# Daphnia magna APZ42_023326, Hsp90 chaperone protein kinase-targeting subunit

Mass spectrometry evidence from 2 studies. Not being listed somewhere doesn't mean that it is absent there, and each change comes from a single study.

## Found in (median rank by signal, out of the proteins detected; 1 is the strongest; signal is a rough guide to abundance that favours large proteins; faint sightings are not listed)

  gut; no. 720 of 5000 (1 study)
  whole organism; no. 660 of 2300 (1 study)
  whole body; no. 1200 of 4400 (1 study)